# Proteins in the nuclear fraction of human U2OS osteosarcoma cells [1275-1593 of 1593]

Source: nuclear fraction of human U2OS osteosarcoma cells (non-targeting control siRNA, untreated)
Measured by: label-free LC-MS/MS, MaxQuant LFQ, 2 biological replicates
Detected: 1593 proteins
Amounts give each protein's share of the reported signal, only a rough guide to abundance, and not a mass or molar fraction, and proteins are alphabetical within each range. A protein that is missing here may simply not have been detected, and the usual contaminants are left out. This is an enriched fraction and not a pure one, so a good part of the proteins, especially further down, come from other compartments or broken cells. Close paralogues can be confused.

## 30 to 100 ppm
gene	name	known location
AK2	Adenylate kinase 2, mitochondrial	mitochondrion
ARID1B	AT-rich interactive domain-containing protein 1B	nucleus
ASH2L	Set1/Ash2 histone methyltransferase complex subunit ASH2	nucleus
CHCHD6	MICOS complex subunit MIC25	mitochondrion
CSRP2	Cysteine and glycine-rich protein 2	nucleus
DDX41	Probable ATP-dependent RNA helicase DDX41	nucleus and cytoplasm
DMAP1	DNA methyltransferase 1-associated protein 1	nucleus and cytoplasm
DNAJA3	DnaJ homolog subfamily A member 3, mitochondrial	mitochondrion and cytoplasm
EIF2A	Eukaryotic translation initiation factor 2A	
EPB41L3	Band 4.1-like protein 3	cytoplasm and cytoskeleton
FHL2	Four and a half LIM domains protein 2	cytoplasm and nucleus
FLII	Protein flightless-1 homolog	nucleus and cytoplasm
FLNC	Filamin-C	cytoplasm and membrane
GNA11	Guanine nucleotide-binding protein subunit alpha-11	cell membrane and cytoplasm
GRSF1	G-rich sequence factor 1	mitochondrion and cytoplasm
INIP	SOSS complex subunit C	nucleus
ITPRID2	Protein ITPRID2	cytoplasm
KIN	DNA/RNA-binding protein KIN17	nucleus and cytoplasm
LUC7L	Putative RNA-binding protein Luc7-like 1	
MED19	Mediator of RNA polymerase II transcription subunit 19	nucleus
MELTF	Melanotransferrin	cell membrane
MLF2	Myeloid leukemia factor 2	cytoplasm and nucleus
MMTAG2	Multiple myeloma tumor-associated protein 2	
MRPL11	Large ribosomal subunit protein uL11m	mitochondrion
MRPL22	Large ribosomal subunit protein uL22m	mitochondrion
MRPL49	Large ribosomal subunit protein mL49	mitochondrion
MTA1	Metastasis-associated protein MTA1	nucleus and cytoplasm
MTPAP	Poly(A) RNA polymerase, mitochondrial	cytoplasm and mitochondrion
MYO1D/MYO1G	Unconventional myosin-Id	cytoplasm and perikaryon
NDUFAF4	NADH dehydrogenase [ubiquinone] 1 alpha subcomplex assembly factor 4	mitochondrion and membrane
NSUN2	RNA cytosine C(5)-methyltransferase NSUN2	nucleus and nucleolus
OCLN	Occludin	cell membrane and cell junction
OGDH/OGDHL	2-oxoglutarate dehydrogenase complex component E1	mitochondrion and nucleus
PAXBP1	PAX3- and PAX7-binding protein 1	nucleus
PHF3	PHD finger protein 3	
PLCD3	1-phosphatidylinositol 4,5-bisphosphate phosphodiesterase delta-3	membrane and cytoplasm
PNO1	RNA-binding protein PNO1	nucleus and nucleolus
POLR2K	DNA-directed RNA polymerases I, II, and III subunit RPABC4	nucleus and nucleolus
PTBP2	Polypyrimidine tract-binding protein 2	nucleus
RBM34	RNA-binding protein 34	nucleus and nucleolus
ROMO1	Reactive oxygen species modulator 1	mitochondrion
SEPTIN5	Septin-5	cytoplasm and cytoskeleton
SLC12A2/SLC12A1	Solute carrier family 12 member 2	basolateral cell membrane
SPECC1	Cytospin-B	nucleus and membrane
SRC/FRK/SRMS/…	Proto-oncogene tyrosine-protein kinase Src	cell membrane and mitochondrion
SRP72	Signal recognition particle subunit SRP72	cytoplasm and endoplasmic reticulum
SRPK1/SRPK3	SRSF protein kinase 1	cytoplasm and nucleus
TAF5	Transcription initiation factor TFIID subunit 5	nucleus
TAF9B/TAF9	Transcription initiation factor TFIID subunit 9B	nucleus
TRIM25	E3 ubiquitin/ISG15 ligase TRIM25	cytoplasm and stress granule
TRRAP	Transformation/transcription domain-associated protein	nucleus
WIZ	Protein Wiz	nucleus
YTHDF2	YTH domain-containing family protein 2	cytoplasm and cytosol
ZC3H13	Zinc finger CCCH domain-containing protein 13	nucleus and nucleoplasm
ZC3H4	Zinc finger CCCH domain-containing protein 4	chromosome
ZMYM2	Zinc finger MYM-type protein 2	nucleus
ZNF346	Zinc finger protein 346	nucleus and nucleolus

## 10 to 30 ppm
gene	description	known location
AAAS	Aladin	nucleus and nuclear pore complex
ABCC2	ATP-binding cassette sub-family C member 2	apical cell membrane
ABCC4	ATP-binding cassette sub-family C member 4	basolateral cell membrane and apical cell membrane
ABCE1	ATP-binding cassette sub-family E member 1	cytoplasm and mitochondrion
ACAD9	Complex I assembly factor ACAD9, mitochondrial	mitochondrion
AFDN	Afadin	cell junction and adherens junction
AGO2/AGO1/AGO3/…	Protein argonaute-2	cytoplasm and p-body
AKR1C1/AKR1C4	Aldo-keto reductase family 1 member C1	cytoplasm and cytosol
AKR1C2	Aldo-keto reductase family 1 member C2	cytoplasm and cytosol
ALDH18A1	Delta-1-pyrroline-5-carboxylate synthase	mitochondrion
ALDH1A1/ALDH1A2/ALDH1A3	Aldehyde dehydrogenase 1A1	cytoplasm and cytosol
ALKBH5	RNA demethylase ALKBH5	nucleus
ALPP/ALPI/ALPG	Alkaline phosphatase, placental type	cell membrane
ANAPC4	Anaphase-promoting complex subunit 4	nucleus
AP1B1	AP-1 complex subunit beta-1	Golgi and cytoplasmic vesicle
AP1G1	AP-1 complex subunit gamma-1	Golgi and cytoplasmic vesicle
AP2A2	AP-2 complex subunit alpha-2	cell membrane and membrane
APOOL	MICOS complex subunit MIC27	mitochondrion
ATP5PO	ATP synthase peripheral stalk subunit OSCP, mitochondrial	mitochondrion
ATXN2L	Ataxin-2-like protein	membrane and cytoplasm
AURKB/AURKC/AURKA	Aurora kinase B	nucleus and chromosome
BANP	Protein BANP	nucleus and cytoplasm
BAZ2A	Bromodomain adjacent to zinc finger domain protein 2A	nucleus and nucleolus
BRD7	Bromodomain-containing protein 7	nucleus and chromosome
BUD13	BUD13 homolog	nucleus
C11orf98	Uncharacterized protein C11orf98	
C5orf24	UPF0461 protein C5orf24	
CAAP1	Caspase activity and apoptosis inhibitor 1	
CACNA2D1	Voltage-dependent calcium channel subunit alpha-2/delta-1	membrane and cell membrane
CALR	Calreticulin	endoplasmic reticulum and cytoplasm
CAV2	Caveolin-2	nucleus and cytoplasm
CAVIN3	Caveolae-associated protein 3	cytoplasm and membrane
CCDC137	Coiled-coil domain-containing protein 137	chromosome
CCDC47	PAT complex subunit CCDC47	endoplasmic reticulum and rough endoplasmic reticulum membrane
CCT3	T-complex protein 1 subunit gamma	cytoplasm
CCT6A/CCT6B	T-complex protein 1 subunit zeta	cytoplasm
CCT7	T-complex protein 1 subunit eta	cytoplasm
CCT8	T-complex protein 1 subunit theta	cytoplasm and cytoskeleton
CD55	Complement decay-accelerating factor	cell membrane and secreted
CFL2	Cofilin-2	nucleus and cytoplasm
CGN	Cingulin	cell junction and tight junction
CHAF1A	Chromatin assembly factor 1 subunit A	nucleus
CHCHD2/CHCHD2P9	Coiled-coil-helix-coiled-coil-helix domain-containing protein 2	nucleus and mitochondrion
CKAP5	Cytoskeleton-associated protein 5	cytoplasm and cytoskeleton
CNP	2',3'-cyclic-nucleotide 3'-phosphodiesterase	membrane and melanosome
CORO1A	Coronin-1A	cytoplasm and cytoskeleton
CUX1	Homeobox protein cut-like 1	nucleus
CXADR	Coxsackievirus and adenovirus receptor	cell membrane and basolateral cell membrane
CYFIP1/CYFIP2	Cytoplasmic FMR1-interacting protein 1	cytoplasm and perinuclear region
DAP3	Small ribosomal subunit protein mS29	mitochondrion
DARS1	Aspartate--tRNA ligase, cytoplasmic	cytoplasm and cytosol
DHCR7	7-dehydrocholesterol reductase	endoplasmic reticulum
DHX16	Pre-mRNA-splicing factor ATP-dependent RNA helicase DHX16	nucleus and nucleoplasm
DHX29	ATP-dependent RNA helicase DHX29	cytoplasm
DHX37	Probable ATP-dependent RNA helicase DHX37	nucleus and nucleolus
DHX8	ATP-dependent RNA helicase DHX8	nucleus
DNAJA2	DnaJ homolog subfamily A member 2	membrane
DNAJB11	DnaJ homolog subfamily B member 11	endoplasmic reticulum
DNAJC10	DnaJ homolog subfamily C member 10	endoplasmic reticulum
DNAJC13	DnaJ homolog subfamily C member 13	early endosome and early endosome membrane
DNAJC2	DnaJ homolog subfamily C member 2	nucleus and cytoplasm
DPY19L1	Protein C-mannosyl-transferase DPY19L1	endoplasmic reticulum
DSTN	Destrin	
DTX3L	E3 ubiquitin-protein ligase DTX3L	cytoplasm and nucleus
EHMT1	Histone-lysine N-methyltransferase EHMT1	nucleus and chromosome
ELOB	Elongin-B	nucleus
ELOC	Elongin-C	nucleus
EMC1	ER membrane protein complex subunit 1	endoplasmic reticulum
EMC2	ER membrane protein complex subunit 2	endoplasmic reticulum
ENO1/ENO3	Alpha-enolase	cytoplasm and cell membrane
EP300	Histone acetyltransferase p300	cytoplasm and nucleus
EP400	E1A-binding protein p400	nucleus
EPN1	Epsin-1	cytoplasm and cell membrane
EPN2	Epsin-2	cytoplasm and cytoplasmic vesicle
EPRS1	Bifunctional glutamate/proline--tRNA ligase	cytoplasm and cytosol
EPS15L1	Epidermal growth factor receptor substrate 15-like 1	cell membrane and nucleus
ERBIN	Erbin	cell junction and hemidesmosome
ETV6	Transcription factor ETV6	nucleus
EXOSC3	Exosome complex component RRP40	cytoplasm and nucleus
FAM120A/FAM120A2P	Constitutive coactivator of PPAR-gamma-like protein 1	cytoplasm and cell membrane
FMR1	Fragile X messenger ribonucleoprotein 1	cytoplasm and cytoplasmic ribonucleoprotein granule
FRG1	Protein FRG1	nucleus and cajal body
GDAP1	Ganglioside-induced differentiation-associated protein 1	mitochondrion and cytoplasm
GNAO1	Guanine nucleotide-binding protein G(o) subunit alpha	cell membrane and membrane
GOLGB1	Golgin subfamily B member 1	Golgi
GOLIM4	Golgi integral membrane protein 4	Golgi and endosome membrane
HELLS	Lymphoid-specific helicase	nucleus
HKDC1	Hexokinase HKDC1	cytoplasm and mitochondrion
HSPA4	Heat shock 70 kDa protein 4	cytoplasm
IARS1	Isoleucine--tRNA ligase, cytoplasmic	cytoplasm and cytosol
IGF2BP3	Insulin-like growth factor 2 mRNA-binding protein 3	nucleus and cytoplasm
IGF2R	Cation-independent mannose-6-phosphate receptor	Golgi and endosome membrane
INA/NEFM	Alpha-internexin	
INTS11	Integrator complex subunit 11	nucleus and cytoplasm
INTS13	Integrator complex subunit 13	nucleus and cytoplasm
INTS2	Integrator complex subunit 2	nucleus and cytoplasm
INTS9	Integrator complex subunit 9	nucleus and cytoplasm
IPO7/IPO8	Importin-7	cytoplasm and nucleus
ITPR3/ITPR1	Inositol 1,4,5-trisphosphate-gated calcium channel ITPR3	endoplasmic reticulum and cytoplasmic vesicle
IWS1	Protein IWS1 homolog	nucleus
JUNB	Transcription factor JunB	nucleus
KAT7	Histone acetyltransferase KAT7	nucleus and chromosome
KIAA1671	Uncharacterized protein KIAA1671	
KIF2C	Kinesin-like protein KIF2C	cytoplasm and cytoskeleton
KNOP1	Lysine-rich nucleolar protein 1	nucleus and nucleolus
KPNA3	Importin subunit alpha-4	cytoplasm and nucleus
LARP4	La-related protein 4	cytoplasm and stress granule
LEMD3	Inner nuclear membrane protein Man1	nucleus
LENG8	Leukocyte receptor cluster member 8	
LSM14A	Protein LSM14 homolog A	cytoplasm and p-body
MAD1L1	Mitotic spindle assembly checkpoint protein MAD1	nucleus and chromosome
MAGEA4/MAGEA8/MAGEA10/…	Melanoma-associated antigen 4	
MAP7/MAP7D1	Ensconsin	cytoplasm and perinuclear region
MARCKSL1	MARCKS-related protein	cytoplasm and cytoskeleton
MAX	Protein max	nucleus and cell projection
MAZ/PATZ1	Myc-associated zinc finger protein	nucleus
MCAM	Cell surface glycoprotein MUC18	membrane
MECP2	Methyl-CpG-binding protein 2	nucleus
MED11	Mediator of RNA polymerase II transcription subunit 11	nucleus
MED14	Mediator of RNA polymerase II transcription subunit 14	nucleus
MED15	Mediator of RNA polymerase II transcription subunit 15	cytoplasm and nucleus
MED17	Mediator of RNA polymerase II transcription subunit 17	nucleus
MED22	Mediator of RNA polymerase II transcription subunit 22	nucleus
MED23	Mediator of RNA polymerase II transcription subunit 23	nucleus
MED24	Mediator of RNA polymerase II transcription subunit 24	nucleus
MED29	Mediator of RNA polymerase II transcription subunit 29	nucleus
MEN1	Menin	nucleus
MICALL2/MICALL1	MICAL-like protein 2	cell membrane and cell junction
MICOS13	MICOS complex subunit MIC13	mitochondrion
MIDEAS	Mitotic deacetylase-associated SANT domain protein	nucleus
MORF4L1	Mortality factor 4-like protein 1	nucleus
MOV10	Helicase MOV-10	cytoplasm and p-body
MPHOSPH8	M-phase phosphoprotein 8	nucleus and chromosome
MRPL10	Large ribosomal subunit protein uL10m	mitochondrion
MRPL23	Large ribosomal subunit protein uL23m	mitochondrion
MRPL53	Large ribosomal subunit protein mL53	mitochondrion
MRPS18A	Large ribosomal subunit protein mL66	mitochondrion
MRPS18B	Small ribosomal subunit protein mS40	mitochondrion
MRPS27	Small ribosomal subunit protein mS27	cytoplasm and mitochondrion
MRPS31	Small ribosomal subunit protein mS31	mitochondrion
MRPS5	Small ribosomal subunit protein uS5m	mitochondrion
MTDH	Protein LYRIC	endoplasmic reticulum and nucleus
MVP	Major vault protein	cytoplasm and nucleus
MYO19	Unconventional myosin-XIX	mitochondrion and cytoplasm
NBN	Nibrin	nucleus and chromosome
NCLN	BOS complex subunit NCLN	endoplasmic reticulum
NDC1	Nucleoporin NDC1	nucleus and nuclear pore complex
NDUFAF3	NADH dehydrogenase [ubiquinone] 1 alpha subcomplex assembly factor 3	nucleus and mitochondrion
NEDD8	Ubiquitin-like protein NEDD8	nucleus
NF2	Merlin	cell projection and filopodium membrane
NFIC	Nuclear factor 1 C-type	nucleus
NFYA	Nuclear transcription factor Y subunit alpha	nucleus
NKTR	NK-tumor recognition protein	cell membrane
NLE1	Notchless protein homolog 1	nucleus and nucleolus
NOM1	Nucleolar MIF4G domain-containing protein 1	nucleus and nucleolus
NOP9	Nucleolar protein 9	
NUMB/NUMBL	Protein numb homolog	cell membrane and endosome membrane
NXT1/NXT2	NTF2-related export protein 1	nucleus and cytoplasm
ORC3	Origin recognition complex subunit 3	nucleus and chromosome
PALLD/MYPN	Palladin	cytoplasm and cytoskeleton
PCNP	PEST proteolytic signal-containing nuclear protein	nucleus
PDHB	Pyruvate dehydrogenase E1 component subunit beta, mitochondrial	mitochondrion
PDLIM2	PDZ and LIM domain protein 2	cytoplasm and nucleus
PHC1	Polyhomeotic-like protein 1	nucleus
PLOD1	Procollagen-lysine,2-oxoglutarate 5-dioxygenase 1	rough endoplasmic reticulum membrane
PLOD3	Multifunctional procollagen lysine hydroxylase and glycosyltransferase LH3	rough endoplasmic reticulum and endoplasmic reticulum
PML	Protein PML	nucleus and nucleoplasm
PPWD1	Peptidylprolyl isomerase domain and WD repeat-containing protein 1	nucleus
PSMA5	Proteasome subunit alpha type-5	cytoplasm and nucleus
PSMC2	26S proteasome regulatory subunit 7	cytoplasm
PSMC3	26S proteasome regulatory subunit 6A	cytoplasm and nucleus
PSMC5/AFG2A	26S proteasome regulatory subunit 8	cytoplasm and nucleus
PSMD2	26S proteasome non-ATPase regulatory subunit 2	
PTCD3	Small ribosomal subunit protein mS39	mitochondrion
RAB13	Ras-related protein Rab-13	cell membrane and cytoplasmic vesicle membrane
RAB7A	Ras-related protein Rab-7a	cytoplasmic vesicle and phagosome membrane
RACGAP1	Rac GTPase-activating protein 1	nucleus and cytoplasm
RALB	Ras-related protein Ral-B	cell membrane and midbody
RARS1	Arginine--tRNA ligase, cytoplasmic	cytoplasm and cytosol
RBBP6	E3 ubiquitin-protein ligase RBBP6	nucleus and nucleolus
RBM26	RNA-binding protein 26	
RBM47/RBM46/A1CF	RNA-binding protein 47	nucleus and cytoplasm
RBM6	RNA-binding protein 6	nucleus
RCN1	Reticulocalbin-1	endoplasmic reticulum
REXO4	RNA exonuclease 4	nucleus and nucleolus
RHOT2	Mitochondrial Rho GTPase 2	mitochondrion
RP2	Protein XRP2	cell membrane and cell projection
RPS19BP1	Active regulator of SIRT1	nucleus and nucleolus
RRAS2	Ras-related protein R-Ras2	cell membrane and Golgi
SCAF8	SR-related and CTD-associated factor 8	nucleus
SEC22B	Vesicle-trafficking protein SEC22b	endoplasmic reticulum and Golgi
SENP1	Sentrin-specific protease 1	nucleus and cytoplasm
SFSWAP	Splicing factor, suppressor of white-apricot homolog	nucleus
SLC25A20	Mitochondrial carnitine/acylcarnitine carrier protein	mitochondrion
SMARCD1	SWI/SNF-related matrix-associated actin-dependent regulator of chromatin subfamily D member 1	nucleus
SMC6	Structural maintenance of chromosomes protein 6	nucleus and chromosome
SP1	Transcription factor Sp1	nucleus and cytoplasm
SP100/SP140L	Nuclear autoantigen Sp-100	nucleus and pml body
SPCS3	Signal peptidase complex subunit 3	endoplasmic reticulum
SPOUT1	28S rRNA (uridine-N(3))-methyltransferase	cytoplasm and cytoskeleton
SRFBP1	Serum response factor-binding protein 1	cytoplasm and perinuclear region
SRPRA	Signal recognition particle receptor subunit alpha	endoplasmic reticulum
SRPRB	Signal recognition particle receptor subunit beta	endoplasmic reticulum
SRSF8	Serine/arginine-rich splicing factor 8	nucleus
STAU2	Double-stranded RNA-binding protein Staufen homolog 2	cytoplasm and nucleus
SYF2	Pre-mRNA-splicing factor SYF2	nucleus
SYNJ2BP	Synaptojanin-2-binding protein	mitochondrion
TAF4	Transcription initiation factor TFIID subunit 4	nucleus
TBL1XR1/TBL1X	F-box-like/WD repeat-containing protein TBL1XR1	nucleus
TCF20	Transcription factor 20	nucleus
TEAD1/TEAD4/TEAD3/…	Transcriptional enhancer factor TEF-1	nucleus
TECR	Very-long-chain enoyl-CoA reductase	endoplasmic reticulum
TGM2	Protein-glutamine gamma-glutamyltransferase 2	cytoplasm and cytosol
TIMMDC1	Complex I assembly factor TIMMDC1, mitochondrial	mitochondrion
TMA7	Translation machinery-associated protein 7	
TMED2	Transmembrane emp24 domain-containing protein 2	cytoplasmic vesicle membrane and cytoplasmic vesicle
TRIM24	Transcription intermediary factor 1-alpha	nucleus and cytoplasm
TRIR	Telomerase RNA component interacting RNase	
TRMT1L	tRNA (guanine(27)-N(2))-dimethyltransferase	nucleus and nucleolus
TSPO	Translocator protein	mitochondrion
TUFM	Elongation factor Tu, mitochondrial	mitochondrion
URB2	Unhealthy ribosome biogenesis protein 2 homolog	nucleus and nucleolus
USP3	Ubiquitin carboxyl-terminal hydrolase 3	nucleus and cytoplasm
UTP11	Probable U3 small nucleolar RNA-associated protein 11	nucleus and nucleolus
UTP25	U3 small nucleolar RNA-associated protein 25 homolog	nucleus and nucleolus
VARS1	Valine--tRNA ligase	
VRK2	Serine/threonine-protein kinase VRK2	cytoplasm and endoplasmic reticulum
WAPL	Wings apart-like protein homolog	nucleus and chromosome
YME1L1	ATP-dependent zinc metalloprotease YME1L1	mitochondrion
YWHAQ	14-3-3 protein theta	cytoplasm
ZC3HC1	Zinc finger C3HC-type protein 1	nucleus
ZCCHC8	Zinc finger CCHC domain-containing protein 8	nucleus and nucleoplasm
ZDHHC5	Palmitoyltransferase ZDHHC5	cell membrane and synapse
ZFPL1	Zinc finger protein-like 1	Golgi
ZNF148	Zinc finger protein 148	nucleus
ZNF280C/ZNF280D/ZNF280B	Zinc finger protein 280C	nucleus
ZNF532	Zinc finger protein 532	nucleus
ZNF592	Zinc finger protein 592	nucleus
ZRANB2	Zinc finger Ran-binding domain-containing protein 2	nucleus

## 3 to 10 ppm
symbol	description	known location
ARHGEF2	Rho guanine nucleotide exchange factor 2	cytoplasm and cytoskeleton
CBLL1	E3 ubiquitin-protein ligase Hakai	nucleus and nucleoplasm
CCDC9B	Coiled-coil domain-containing protein 9B	
CFAP20	Cilia- and flagella-associated protein 20	nucleus and cytoplasm
EDC4	Enhancer of mRNA-decapping protein 4	cytoplasm and p-body
FKBP15	FK506-binding protein 15	cytoplasm and cell projection
LIMCH1	LIM and calponin homology domains-containing protein 1	cytoplasm and cytoskeleton
LYN	Tyrosine-protein kinase Lyn	cell membrane and nucleus
MICAL3	[F-actin]-monooxygenase MICAL3	cytoplasm and cell cortex
MRPS26	Small ribosomal subunit protein mS26	mitochondrion
MSH6	DNA mismatch repair protein Msh6	nucleus and chromosome
NSD3	Histone-lysine N-methyltransferase NSD3	nucleus and chromosome
NUSAP1	Nucleolar and spindle-associated protein 1	cytoplasm and nucleus
ODF2	Outer dense fiber protein 2	cytoplasm and cytoskeleton
PALS1	Protein PALS1	Golgi and cell membrane
PLS1/LCP1	Plastin-1	cytoplasm and cell projection
PSMC4	26S proteasome regulatory subunit 6B	cytoplasm and nucleus
SETD1A	Histone-lysine N-methyltransferase SETD1A	nucleus and chromosome
SYNM	Synemin	cytoplasm and cytoskeleton
TAF6	Transcription initiation factor TFIID subunit 6	nucleus
TBP/TBPL2	TATA-box-binding protein	nucleus
VEZF1	Vascular endothelial zinc finger 1	nucleus

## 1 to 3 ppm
gene	protein name	known location
LAMC1	Laminin subunit gamma-1	secreted and extracellular space